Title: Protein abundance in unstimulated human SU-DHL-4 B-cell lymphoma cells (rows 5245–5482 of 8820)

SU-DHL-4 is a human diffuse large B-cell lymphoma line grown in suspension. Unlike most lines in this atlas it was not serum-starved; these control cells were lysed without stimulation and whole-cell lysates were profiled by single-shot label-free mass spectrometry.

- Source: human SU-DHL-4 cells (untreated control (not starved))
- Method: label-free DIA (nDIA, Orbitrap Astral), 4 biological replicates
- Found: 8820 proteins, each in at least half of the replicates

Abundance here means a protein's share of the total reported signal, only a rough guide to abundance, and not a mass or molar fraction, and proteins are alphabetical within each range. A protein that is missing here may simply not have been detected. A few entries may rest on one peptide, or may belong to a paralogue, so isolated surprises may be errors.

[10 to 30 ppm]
gene_name	protein_name
ABCD2	ATP-binding cassette sub-family D member 2
ABHD6	Monoacylglycerol lipase ABHD6
ACAD10	Acyl-CoA dehydrogenase family member 10
ACAP1	Arf-GAP with coiled-coil, ANK repeat and PH domain-containing protein 1
ACBD6	Acyl-CoA-binding domain-containing protein 6
ACP2	Lysosomal acid phosphatase
AIFM2	Ferroptosis suppressor protein 1
AKAP11	A-kinase anchor protein 11
AKTIP	AKT-interacting protein
ANAPC10	Anaphase-promoting complex subunit 10
ANKRD52	Serine/threonine-protein phosphatase 6 regulatory ankyrin repeat subunit C
AP1S3	AP-1 complex subunit sigma-3
APBB1	Amyloid beta precursor protein binding family B member 1
APBB1IP	Amyloid beta A4 precursor protein-binding family B member 1-interacting protein
ARFIP2	Arfaptin-2
ARK2N	Protein ARK2N
ASPM	Abnormal spindle-like microcephaly-associated protein
ATG2B	Autophagy-related protein 2 homolog B
ATP11A	Phospholipid-transporting ATPase IH
BARD1	BRCA1-associated RING domain protein 1
BBX	HMG box transcription factor BBX
BCAS3	BCAS3 microtubule associated cell migration factor
BEND3	BEN domain-containing protein 3
C15orf40	UPF0235 protein C15orf40
C3orf38	Uncharacterized protein C3orf38
C5orf22	UPF0489 protein C5orf22
CABIN1	Calcineurin-binding protein cabin-1
CACTIN	Splicing factor Cactin
CAMSAP1	Calmodulin-regulated spectrin-associated protein 1
CANT1	Soluble calcium-activated nucleotidase 1
CAPN15	Calpain-15
CAPN2	Calpain-2 catalytic subunit
CD40	Tumor necrosis factor receptor superfamily member 5
CDC26	Anaphase-promoting complex subunit CDC26
CDCA7L	Cell division cycle-associated 7-like protein
CDK11A	Cyclin-dependent kinase 11A
CDK14	Cyclin-dependent kinase 14
CDS2	Phosphatidate cytidylyltransferase 2
CENPN	Centromere protein N
CEP135	Centrosomal protein of 135 kDa
CEP44	Centrosomal protein of 44 kDa
CHM	Rab proteins geranylgeranyltransferase component A 1
CLCN7	H(+)/Cl(-) exchange transporter 7
CLK3	Dual specificity protein kinase CLK3
CMIP	C-Maf-inducing protein
CNPY4	Protein canopy homolog 4
COMMD1	COMM domain-containing protein 1
CORO2A	Coronin-2A
CTNNB1	Catenin beta-1
CWC25	Pre-mRNA-splicing factor CWC25 homolog
CWF19L2	CWF19-like protein 2
CXXC1	CXXC-type zinc finger protein 1
CYP20A1	Cytochrome P450 20A1
CYTH4	Cytohesin-4
D2HGDH	D-2-hydroxyglutarate dehydrogenase, mitochondrial
DCP1B	mRNA-decapping enzyme 1B
DDX28	Probable ATP-dependent RNA helicase DDX28
DFFB	DNA fragmentation factor subunit beta
DGKZ	Diacylglycerol kinase zeta
DGLUCY	D-glutamate cyclase, mitochondrial
DHRS11	Dehydrogenase/reductase SDR family member 11
DICER1	Endoribonuclease Dicer
DIP2A	Disco-interacting protein 2 homolog A
DIPK1A	Divergent protein kinase domain 1A
DMAC2	Distal membrane-arm assembly complex protein 2
DNAJB12	DnaJ homolog subfamily B member 12
DNAJB4	DnaJ homolog subfamily B member 4
DPCD	Protein DPCD
DPP8	Dipeptidyl peptidase 8
DPYSL4	Dihydropyrimidinase-related protein 4
DUS1L	tRNA-dihydrouridine(16/17) synthase [NAD(P)(+)]-like
EIF2AK4	eIF-2-alpha kinase GCN2
EMC6	ER membrane protein complex subunit 6
EMSY	BRCA2-interacting transcriptional repressor EMSY
ENAH	Protein enabled homolog
ENDOD1	Endonuclease domain-containing 1 protein
ENPP4	Bis(5'-adenosyl)-triphosphatase ENPP4
EOGT	EGF domain-specific O-linked N-acetylglucosamine transferase
EPN3	Epsin-3
ERCC4	DNA repair endonuclease XPF
EXOG	Nuclease EXOG, mitochondrial
F11R	Junctional adhesion molecule A
FBRSL1	Fibrosin-1-like protein
FBXL12	F-box/LRR-repeat protein 12
FBXO21	F-box only protein 21
FBXO4	F-box only protein 4
FCHSD2	F-BAR and double SH3 domains protein 2
FCRL1	Fc receptor-like protein 1
FER1L4	Fer-1-like protein 4
FHL3	Four and a half LIM domains protein 3
GET1	Guided entry of tail-anchored proteins factor 1
GGPS1	Geranylgeranyl pyrophosphate synthase
GIPC1	PDZ domain-containing protein GIPC1
GMFG	Glia maturation factor gamma
GRAMD4	GRAM domain-containing protein 4
HAUS3	HAUS augmin-like complex subunit 3
HDAC8	Histone deacetylase 8
HLCS	Biotin--protein ligase
HMG20B	SWI/SNF-related matrix-associated actin-dependent regulator of chromatin subfamily E member 1-related
HMGXB4	HMG domain-containing protein 4
HSD11B2	11-beta-hydroxysteroid dehydrogenase type 2
ICMT	Protein-S-isoprenylcysteine O-methyltransferase
INO80	Chromatin-remodeling ATPase INO80
INPP5K	Inositol polyphosphate 5-phosphatase K
IRF2	Interferon regulatory factor 2
KATNA1	Katanin p60 ATPase-containing subunit A1
KCTD10	BTB/POZ domain-containing adapter for CUL3-mediated RhoA degradation protein 3
KCTD9	BTB/POZ domain-containing protein KCTD9
KDM1B	Lysine-specific histone demethylase 2
KDM2B	Lysine-specific demethylase 2B
KDM3A	Lysine-specific demethylase 3A
KDM5A	Lysine-specific demethylase 5A
KLHDC4	Kelch domain-containing protein 4
KMT2D	Histone-lysine N-methyltransferase 2D
KRIT1	Krev interaction trapped protein 1
LRRC14	Leucine-rich repeat-containing protein 14
LRRC41	Leucine-rich repeat-containing protein 41
LRRC8A	Volume-regulated anion channel subunit LRRC8A
MACO1	Macoilin
MAN1A2	Mannosyl-oligosaccharide 1,2-alpha-mannosidase IB
MAP3K5	Mitogen-activated protein kinase kinase kinase 5
MAP3K7	Mitogen-activated protein kinase kinase kinase 7
ME1	NADP-dependent malic enzyme
MED19	Mediator of RNA polymerase II transcription subunit 19
MED27	Mediator of RNA polymerase II transcription subunit 27
MED29	Mediator of RNA polymerase II transcription subunit 29
MED31	Mediator of RNA polymerase II transcription subunit 31
MEST	Mesoderm-specific transcript homolog protein
METTL14	N(6)-adenosine-methyltransferase non-catalytic subunit METTL14
METTL17	Ribosome assembly protein METTL17, mitochondrial
MFHAS1	Malignant fibrous histiocytoma-amplified sequence 1
MINDY3	Ubiquitin carboxyl-terminal hydrolase MINDY-3
MLST8	Target of rapamycin complex subunit LST8
MMAA	Methylmalonic aciduria type A protein, mitochondrial
MPLKIP	M-phase-specific PLK1-interacting protein
MRGBP	MRG/MORF4L-binding protein
MSRA	Mitochondrial peptide methionine sulfoxide reductase
MTERF4	Transcription termination factor 4, mitochondrial
MTF2	Metal-response element-binding transcription factor 2
MTFMT	Methionyl-tRNA formyltransferase, mitochondrial
MTFR1L	Mitochondrial fission regulator 1-like
MTR	Methionine synthase
MTX3	Metaxin-3
MZT2A	Mitotic-spindle organizing protein 2A
NAB2	NGFI-A-binding protein 2
NCAPH2	Condensin-2 complex subunit H2
NCK2	Cytoplasmic protein NCK2
NEU3	Sialidase-3
NFATC1	Nuclear factor of activated T-cells, cytoplasmic 1
NRBF2	Nuclear receptor-binding factor 2
NT5C3B	7-methylguanosine phosphate-specific 5'-nucleotidase
NXT1	NTF2-related export protein 1
OCRL	Inositol polyphosphate 5-phosphatase OCRL
ORC1	Origin recognition complex subunit 1
ORC6	Origin recognition complex subunit 6
PARVB	Beta-parvin
PCMTD1	Protein-L-isoaspartate O-methyltransferase domain-containing protein 1
PHYKPL	5-phosphohydroxy-L-lysine phospho-lyase
PIK3CA	Phosphatidylinositol 4,5-bisphosphate 3-kinase catalytic subunit alpha isoform
PIK3R2	Phosphatidylinositol 3-kinase regulatory subunit beta
PITPNC1	Cytoplasmic phosphatidylinositol transfer protein 1
PLA2G15	Lysosomal phospholipase A and acyltransferase
PLEKHG5	Pleckstrin homology domain-containing family G member 5
PLPP6	Polyisoprenoid diphosphate/phosphate phosphohydrolase PLPP6
POLD4	DNA polymerase delta subunit 4
POT1	Protection of telomeres protein 1
POU2F2	POU domain, class 2, transcription factor 2
PPP1R21	Protein phosphatase 1 regulatory subunit 21
PPP4R3B	Serine/threonine-protein phosphatase 4 regulatory subunit 3B
PREPL	Prolyl endopeptidase-like
PTCD1	Pentatricopeptide repeat-containing protein 1, mitochondrial
PTPRE	Receptor-type tyrosine-protein phosphatase epsilon
PYGO2	Pygopus homolog 2
RAD1	Cell cycle checkpoint protein RAD1
RBM45	RNA-binding protein 45
RBMXL1	RNA binding motif protein, X-linked-like-1
RIOK1	Serine/threonine-protein kinase RIO1
RIPOR2	Rho family-interacting cell polarization regulator 2
RMI2	RecQ-mediated genome instability protein 2
ROMO1	Reactive oxygen species modulator 1
RPAIN	RPA-interacting protein
RRP36	Ribosomal RNA processing protein 36 homolog
SATB2	DNA-binding protein SATB2
SCAMP4	Secretory carrier-associated membrane protein 4
SDHAF4	Succinate dehydrogenase assembly factor 4, mitochondrial
SELENOH	Selenoprotein H
SERPINI1	Neuroserpin
SLC16A13	Monocarboxylate transporter 13
SLC35B3	Adenosine 3'-phospho 5'-phosphosulfate transporter 2
SLC36A4	Neutral amino acid uniporter 4
SLC38A2	Sodium-coupled neutral amino acid symporter 2
SLC6A6	Sodium- and chloride-dependent taurine transporter
SLMAP	Sarcolemmal membrane-associated protein
SMARCAL1	SWI/SNF-related matrix-associated actin-dependent regulator of chromatin subfamily A-like protein 1
SMDT1	Essential MCU regulator, mitochondrial
SMG6	Telomerase-binding protein EST1A
SRFBP1	Serum response factor-binding protein 1
STK17B	Serine/threonine-protein kinase 17B
SZT2	KICSTOR complex protein SZT2
TAOK2	Serine/threonine-protein kinase TAO2
TCF3	Transcription factor E2-alpha
TCIRG1	V-type proton ATPase 116 kDa subunit a 3
TENT2	Poly(A) RNA polymerase GLD2
THAP12	52 kDa repressor of the inhibitor of the protein kinase
THEMIS2	Protein THEMIS2
TIFA	TRAF-interacting protein with FHA domain-containing protein A
TMBIM6	Bax inhibitor 1
TMC6	Transmembrane channel-like protein 6
TMED3	Transmembrane emp24 domain-containing protein 3
TMEM184C	Transmembrane protein 184C
TNFRSF10B	Tumor necrosis factor receptor superfamily member 10B
TNRC18	Trinucleotide repeat-containing gene 18 protein
TOP3A	DNA topoisomerase 3-alpha
TOPBP1	DNA topoisomerase 2-binding protein 1
TRAPPC10	Trafficking protein particle complex subunit 10
TRIM9	E3 ubiquitin-protein ligase TRIM9
TRMU	Mitochondrial tRNA-specific 2-thiouridylase 1
TRPC5	Short transient receptor potential channel 5
TSPYL1	Testis-specific Y-encoded-like protein 1
TTF1	Transcription termination factor 1
TWNK	Twinkle mtDNA helicase
UBE2Q1	Ubiquitin-conjugating enzyme E2 Q1
UBIAD1	UbiA prenyltransferase domain-containing protein 1
UIMC1	BRCA1-A complex subunit RAP80
USB1	U6 snRNA phosphodiesterase 1
USP6NL	USP6 N-terminal-like protein
VEZF1	Vascular endothelial zinc finger 1
VPS8	Vacuolar protein sorting-associated protein 8 homolog
VRK3	Serine/threonine-protein kinase VRK3
WDR13	WD repeat-containing protein 13
WDR45	WD repeat domain phosphoinositide-interacting protein 4
WRN	Bifunctional 3'-5' exonuclease/ATP-dependent helicase WRN
XIAP	E3 ubiquitin-protein ligase XIAP
XXYLT1	Xyloside xylosyltransferase 1
YIPF5	Protein YIPF5
ZER1	Protein zer-1 homolog
ZNF281	Zinc finger protein 281
ZNFX1	NFX1-type zinc finger-containing protein 1